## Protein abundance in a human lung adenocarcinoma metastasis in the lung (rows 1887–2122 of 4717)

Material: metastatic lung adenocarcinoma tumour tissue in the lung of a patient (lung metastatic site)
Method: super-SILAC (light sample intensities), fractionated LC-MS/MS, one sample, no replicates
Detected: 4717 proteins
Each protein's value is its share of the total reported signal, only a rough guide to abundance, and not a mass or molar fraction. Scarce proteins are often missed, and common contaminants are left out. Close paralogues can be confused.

1887. XP_006715424  29 ppm
1888. CELF1 (CUGBP Elav-like family member 1)  29 ppm
1889. NDUFA5 (NADH dehydrogenase [ubiquinone] 1 alpha subcomplex subunit 5)  29 ppm
1890. ARFGAP3 (ADP-ribosylation factor GTPase-activating protein 3)  29 ppm
1891. APOC3 (Apolipoprotein C-III)  29 ppm
1892. GNA11 (Guanine nucleotide-binding protein subunit alpha-11)  29 ppm
1893. GAK (Cyclin-G-associated kinase)  29 ppm
1894. SNRPC (U1 small nuclear ribonucleoprotein C)  29 ppm
1895. CUL1 (Cullin-1)  29 ppm
1896. RAP1GDS1 (Rap1 GTPase-GDP dissociation stimulator 1)  29 ppm
1897. MAVS (Mitochondrial antiviral-signaling protein)  29 ppm
1898. STON2 (Stonin-2)  29 ppm
1899. XP_005250078  29 ppm
1900. TMED3 (Transmembrane emp24 domain-containing protein 3)  29 ppm
1901. GYG1 (Glycogenin-1)  29 ppm
1902. RNPS1 (RNA-binding protein with serine-rich domain 1)  29 ppm
1903. ANK3 (Ankyrin-3)  29 ppm
1904. NME3 (Nucleoside diphosphate kinase 3)  29 ppm
1905. ZNF638 (Zinc finger protein 638)  29 ppm
1906. METTL3 (N(6)-adenosine-methyltransferase catalytic subunit METTL3)  29 ppm
1907. ARF6 (ADP-ribosylation factor 6)  28 ppm
1908. PTK2 (Focal adhesion kinase 1)  28 ppm
1909. SPATS2L (SPATS2-like protein)  28 ppm
1910. SLTM (SAFB-like transcription modulator)  28 ppm
1911. GTF3C2 (General transcription factor 3C polypeptide 2)  28 ppm
1912. LSM3 (U6 snRNA-associated Sm-like protein LSm3)  28 ppm
1913. NEK9 (Serine/threonine-protein kinase Nek9)  28 ppm
1914. XP_006724579  28 ppm
1915. TLE1 (Transducin-like enhancer protein 1)  28 ppm
1916. CDK5RAP3 (CDK5 regulatory subunit-associated protein 3)  28 ppm
1917. CD74 (HLA class II histocompatibility antigen gamma chain)  28 ppm
1918. MAP7 (Ensconsin)  28 ppm
1919. TRIB1 (Tribbles homolog 1)  28 ppm
1920. NCBP1 (Nuclear cap-binding protein subunit 1)  28 ppm
1921. LSM4 (U6 snRNA-associated Sm-like protein LSm4)  28 ppm
1922. PHPT1 (14 kDa phosphohistidine phosphatase)  28 ppm
1923. ATP13A1 (Endoplasmic reticulum transmembrane helix translocase)  28 ppm
1924. NDUFA13 (NADH dehydrogenase [ubiquinone] 1 alpha subcomplex subunit 13)  28 ppm
1925. IFT27 (Intraflagellar transport protein 27 homolog)  28 ppm
1926. P3H1 (Prolyl 3-hydroxylase 1)  28 ppm
1927. CISD1 (CDGSH iron-sulfur domain-containing protein 1)  28 ppm
1928. IKBIP (Inhibitor of nuclear factor kappa-B kinase-interacting protein)  28 ppm
1929. ARMC6 (Armadillo repeat-containing protein 6)  28 ppm
1930. PKIB (cAMP-dependent protein kinase inhibitor beta)  28 ppm
1931. MTREX (Exosome RNA helicase MTR4)  28 ppm
1932. YLPM1 (YLP motif-containing protein 1)  28 ppm
1933. UCHL5 (Ubiquitin carboxyl-terminal hydrolase isozyme L5)  28 ppm
1934. PPAT (Amidophosphoribosyltransferase)  28 ppm
1935. PRKAG1 (5'-AMP-activated protein kinase subunit gamma-1)  28 ppm
1936. RAB22A/RAB31 (Ras-related protein Rab-22A)  28 ppm
1937. SDF4 (45 kDa calcium-binding protein)  28 ppm
1938. MYH11 (Myosin-11)  27 ppm
1939. CD151 (CD151 antigen)  27 ppm
1940. TUBA1C (Tubulin alpha-1C chain)  27 ppm
1941. ILK (Scaffold protein ILK)  27 ppm
1942. HPGD (15-hydroxyprostaglandin dehydrogenase [NAD(+)])  27 ppm
1943. G3BP2 (Ras GTPase-activating protein-binding protein 2)  27 ppm
1944. ABCF2 (ATP-binding cassette sub-family F member 2)  27 ppm
1945. PRPF3 (U4/U6 small nuclear ribonucleoprotein Prp3)  27 ppm
1946. SGPL1 (Sphingosine-1-phosphate lyase 1)  27 ppm
1947. OGN (Mimecan)  27 ppm
1948. SNRNP40 (U5 small nuclear ribonucleoprotein 40 kDa protein)  27 ppm
1949. PRXL2A (Peroxiredoxin-like 2A)  27 ppm
1950. SCRIB (Protein scribble homolog)  27 ppm
1951. BAG3 (BAG family molecular chaperone regulator 3)  27 ppm
1952. TENM4 (Teneurin-4)  27 ppm
1953. CUTA (Protein CutA)  27 ppm
1954. MAOB (Amine oxidase [flavin-containing] B)  27 ppm
1955. WDR82 (WD repeat-containing protein 82)  27 ppm
1956. CYP1B1 (Cytochrome P450 1B1)  27 ppm
1957. CRELD2 (Protein disulfide isomerase CRELD2)  27 ppm
1958. IFIT3 (Interferon-induced protein with tetratricopeptide repeats 3)  27 ppm
1959. RBM47 (RNA-binding protein 47)  27 ppm
1960. NCEH1 (Neutral cholesterol ester hydrolase 1)  27 ppm
1961. CEP63 (Centrosomal protein of 63 kDa)  27 ppm
1962. FKBP10 (Peptidyl-prolyl cis-trans isomerase FKBP10)  26 ppm
1963. GALNT2 (Polypeptide N-acetylgalactosaminyltransferase 2)  26 ppm
1964. MIX23 (Protein MIX23)  26 ppm
1965. BST2 (Bone marrow stromal antigen 2)  26 ppm
1966. CD99 (CD99 antigen)  26 ppm
1967. GNL3 (Guanine nucleotide-binding protein-like 3)  26 ppm
1968. ALDH1B1 (Aldehyde dehydrogenase X, mitochondrial)  26 ppm
1969. WDR5 (WD repeat-containing protein 5)  26 ppm
1970. ERGIC2 (Endoplasmic reticulum-Golgi intermediate compartment protein 2)  26 ppm
1971. PPP2R2A (Serine/threonine-protein phosphatase 2A 55 kDa regulatory subunit B alpha isoform)  26 ppm
1972. PRPF4 (U4/U6 small nuclear ribonucleoprotein Prp4)  26 ppm
1973. SMU1 (WD40 repeat-containing protein SMU1)  26 ppm
1974. SMAP (Small acidic protein)  26 ppm
1975. CAB39 (Calcium-binding protein 39)  26 ppm
1976. LANCL2 (LanC-like protein 2)  26 ppm
1977. TRIP10 (Cdc42-interacting protein 4)  26 ppm
1978. POFUT1 (GDP-fucose protein O-fucosyltransferase 1)  26 ppm
1979. PRKACA (cAMP-dependent protein kinase catalytic subunit alpha)  26 ppm
1980. ITGB5 (Integrin beta-5)  26 ppm
1981. TIMM50 (Mitochondrial import inner membrane translocase subunit TIM50)  26 ppm
1982. EXOC4 (Exocyst complex component 4)  26 ppm
1983. TCERG1 (Transcription elongation regulator 1)  26 ppm
1984. TFAM (Transcription factor A, mitochondrial)  26 ppm
1985. AK3 (GTP:AMP phosphotransferase AK3, mitochondrial)  26 ppm
1986. SLC25A12 (Electrogenic aspartate/glutamate antiporter SLC25A12, mitochondrial)  26 ppm
1987. AQR (RNA helicase aquarius)  26 ppm
1988. SLC44A2 (Choline transporter-like protein 2)  26 ppm
1989. NRAS (GTPase NRas)  26 ppm
1990. RDX (Radixin)  26 ppm
1991. MAOA (Amine oxidase [flavin-containing] A)  26 ppm
1992. SNX4 (Sorting nexin-4)  26 ppm
1993. ALOX15B (Polyunsaturated fatty acid lipoxygenase ALOX15B)  25 ppm
1994. FAM107B (Protein FAM107B)  25 ppm
1995. STXBP3 (Syntaxin-binding protein 3)  25 ppm
1996. RFC4 (Replication factor C subunit 4)  25 ppm
1997. TP53 (Cellular tumor antigen p53)  25 ppm
1998. NDUFA8 (NADH dehydrogenase [ubiquinone] 1 alpha subcomplex subunit 8)  25 ppm
1999. MZB1 (Marginal zone B- and B1-cell-specific protein)  25 ppm
2000. NDUFA4 (Cytochrome c oxidase subunit NDUFA4)  25 ppm
2001. OCRL (Inositol polyphosphate 5-phosphatase OCRL)  25 ppm
2002. UPP1 (Uridine phosphorylase 1)  25 ppm
2003. MAGT1 (Dolichyl-diphosphooligosaccharide--protein glycosyltransferase subunit MAGT1)  25 ppm
2004. DNAJC8 (DnaJ homolog subfamily C member 8)  25 ppm
2005. DCUN1D1 (DCN1-like protein 1)  25 ppm
2006. BRI3BP (BRI3-binding protein)  25 ppm
2007. SURF4 (Surfeit locus protein 4)  25 ppm
2008. KPNA1 (Importin subunit alpha-5)  25 ppm
2009. EPB41 (Protein 4.1)  25 ppm
2010. NDUFS8 (NADH dehydrogenase [ubiquinone] iron-sulfur protein 8, mitochondrial)  25 ppm
2011. GSTZ1 (Maleylacetoacetate isomerase)  25 ppm
2012. RRS1 (Ribosome biogenesis regulatory protein homolog)  25 ppm
2013. ERBIN (Erbin)  25 ppm
2014. DHRS3 (Short-chain dehydrogenase/reductase 3)  25 ppm
2015. FDFT1 (Squalene synthase)  25 ppm
2016. ISYNA1 (Inositol-3-phosphate synthase 1)  25 ppm
2017. REXO2 (Oligoribonuclease, mitochondrial)  25 ppm
2018. UBE2Z (Ubiquitin-conjugating enzyme E2 Z)  25 ppm
2019. PPP4R3A (Serine/threonine-protein phosphatase 4 regulatory subunit 3A)  25 ppm
2020. HNRNPH2 (Heterogeneous nuclear ribonucleoprotein H2)  25 ppm
2021. NAXE (NAD(P)H-hydrate epimerase)  25 ppm
2022. FAR1 (Fatty acyl-CoA reductase 1)  25 ppm
2023. SARS2 (Serine--tRNA ligase, mitochondrial)  25 ppm
2024. TRIP11 (Thyroid receptor-interacting protein 11)  25 ppm
2025. ATL2 (Atlastin-2)  25 ppm
2026. MRPL37 (Large ribosomal subunit protein mL37)  25 ppm
2027. USP39 (Ubiquitin carboxyl-terminal hydrolase 39)  25 ppm
2028. PDCD4 (Programmed cell death protein 4)  25 ppm
2029. SERPINB9 (Serpin B9)  24 ppm
2030. BOLA2 (BolA-like protein 2)  24 ppm
2031. C4BPA (C4b-binding protein alpha chain)  24 ppm
2032. GMPR2 (GMP reductase 2)  24 ppm
2033. PREP (Prolyl endopeptidase)  24 ppm
2034. UBXN1 (UBX domain-containing protein 1)  24 ppm
2035. XPO5 (Exportin-5)  24 ppm
2036. XP_006712182  24 ppm
2037. PAPOLA (Poly(A) polymerase alpha)  24 ppm
2038. SNAP23 (Synaptosomal-associated protein 23)  24 ppm
2039. TSG101 (Tumor susceptibility gene 101 protein)  24 ppm
2040. XP_005267293  24 ppm
2041. PPIC (Peptidyl-prolyl cis-trans isomerase C)  24 ppm
2042. GPS1 (COP9 signalosome complex subunit 1)  24 ppm
2043. NCSTN (Nicastrin)  24 ppm
2044. LSM6 (U6 snRNA-associated Sm-like protein LSm6)  24 ppm
2045. CORO7 (Coronin-7)  24 ppm
2046. CNPY3 (Protein canopy homolog 3)  24 ppm
2047. CDC5L (Cell division cycle 5-like protein)  24 ppm
2048. IRGQ (Immunity-related GTPase family Q protein)  24 ppm
2049. TGOLN2 (Trans-Golgi network integral membrane protein 2)  24 ppm
2050. MORC2 (ATPase MORC2)  24 ppm
2051. TRMT112 (Multifunctional methyltransferase subunit TRM112-like protein)  24 ppm
2052. LGALSL (Galectin-related protein)  24 ppm
2053. XP_005255475  24 ppm
2054. RPS17 (Small ribosomal subunit protein eS17)  24 ppm
2055. NFIA (Nuclear factor 1 A-type)  24 ppm
2056. SMARCE1 (SWI/SNF-related matrix-associated actin-dependent regulator of chromatin subfamily E member 1)  23 ppm
2057. VPS4A (Vacuolar protein sorting-associated protein 4A)  23 ppm
2058. HOOK1 (Protein Hook homolog 1)  23 ppm
2059. FBLIM1 (Filamin-binding LIM protein 1)  23 ppm
2060. AGL (Glycogen debranching enzyme)  23 ppm
2061. CARM1 (Histone-arginine methyltransferase CARM1)  23 ppm
2062. ARFGEF2 (Brefeldin A-inhibited guanine nucleotide-exchange protein 2)  23 ppm
2063. ANKLE2 (Ankyrin repeat and LEM domain-containing protein 2)  23 ppm
2064. MIA2 (Melanoma inhibitory activity protein 2)  23 ppm
2065. XPO7 (Exportin-7)  23 ppm
2066. ELMOD2 (ELMO domain-containing protein 2)  23 ppm
2067. POLR2H (DNA-directed RNA polymerases I, II, and III subunit RPABC3)  23 ppm
2068. USP24 (Ubiquitin carboxyl-terminal hydrolase 24)  23 ppm
2069. ALDH3A2 (Aldehyde dehydrogenase family 3 member A2)  23 ppm
2070. PLS1 (Plastin-1)  23 ppm
2071. PPP2R5D (Serine/threonine-protein phosphatase 2A 56 kDa regulatory subunit delta isoform)  23 ppm
2072. OGFR (Opioid growth factor receptor)  23 ppm
2073. CDK11A/CDK11B (Cyclin-dependent kinase 11A)  23 ppm
2074. ADD3 (Gamma-adducin)  23 ppm
2075. NDUFS4 (NADH dehydrogenase [ubiquinone] iron-sulfur protein 4, mitochondrial)  23 ppm
2076. SERPING1 (Plasma protease C1 inhibitor)  23 ppm
2077. HDAC4 (Histone deacetylase 4)  23 ppm
2078. NDUFB4 (NADH dehydrogenase [ubiquinone] 1 beta subcomplex subunit 4)  23 ppm
2079. CPSF7 (Cleavage and polyadenylation specificity factor subunit 7)  23 ppm
2080. APP (Amyloid-beta precursor protein)  23 ppm
2081. LANCL1 (Glutathione S-transferase LANCL1)  23 ppm
2082. RRM1 (Ribonucleoside-diphosphate reductase large subunit)  23 ppm
2083. METAP2 (Methionine aminopeptidase 2)  23 ppm
2084. UQCRB (Cytochrome b-c1 complex subunit 7)  23 ppm
2085. PIN1 (Peptidyl-prolyl cis-trans isomerase NIMA-interacting 1)  23 ppm
2086. XP_005254755  23 ppm
2087. RIPOR1 (Rho family-interacting cell polarization regulator 1)  23 ppm
2088. PURB (Transcriptional regulator protein Pur-beta)  22 ppm
2089. SPAG9 (C-Jun-amino-terminal kinase-interacting protein 4)  22 ppm
2090. LYZ (Lysozyme C)  22 ppm
2091. PLEKHA6 (Pleckstrin homology domain-containing family A member 6)  22 ppm
2092. SIAE (Sialate O-acetylesterase)  22 ppm
2093. RFC5 (Replication factor C subunit 5)  22 ppm
2094. CSK (Tyrosine-protein kinase CSK)  22 ppm
2095. AP3S1 (AP-3 complex subunit sigma-1)  22 ppm
2096. FLOT2 (Flotillin-2)  22 ppm
2097. ANP32E (Acidic leucine-rich nuclear phosphoprotein 32 family member E)  22 ppm
2098. RALB (Ras-related protein Ral-B)  22 ppm
2099. SRSF11 (Serine/arginine-rich splicing factor 11)  22 ppm
2100. ZNFX1 (NFX1-type zinc finger-containing protein 1)  22 ppm
2101. GATM (Glycine amidinotransferase, mitochondrial)  22 ppm
2102. STX7 (Syntaxin-7)  22 ppm
2103. DNASE2 (Deoxyribonuclease-2-alpha)  22 ppm
2104. PLOD3 (Multifunctional procollagen lysine hydroxylase and glycosyltransferase LH3)  22 ppm
2105. GOLPH3 (Golgi phosphoprotein 3)  22 ppm
2106. EDC4 (Enhancer of mRNA-decapping protein 4)  22 ppm
2107. TAX1BP3 (Tax1-binding protein 3)  22 ppm
2108. XP_005254588  22 ppm
2109. EHBP1L1 (EH domain-binding protein 1-like protein 1)  22 ppm
2110. FAM136A (Protein FAM136A)  22 ppm
2111. PIP4K2B (Phosphatidylinositol 5-phosphate 4-kinase type-2 beta)  22 ppm
2112. ANKFY1 (Rabankyrin-5)  22 ppm
2113. CHMP1A (Charged multivesicular body protein 1a)  22 ppm
2114. MTCH1 (Mitochondrial carrier homolog 1)  22 ppm
2115. NPTN (Neuroplastin)  22 ppm
2116. NUP160 (Nuclear pore complex protein Nup160)  22 ppm
2117. TIGAR (Fructose-2,6-bisphosphatase TIGAR)  22 ppm
2118. EIF2B3 (Translation initiation factor eIF2B subunit gamma)  22 ppm
2119. GCLC (Glutamate--cysteine ligase catalytic subunit)  22 ppm
2120. NFKB2 (Nuclear factor NF-kappa-B p100 subunit)  22 ppm
2121. CBFB (Core-binding factor subunit beta)  22 ppm
2122. SUMO1 (Small ubiquitin-related modifier 1)  22 ppm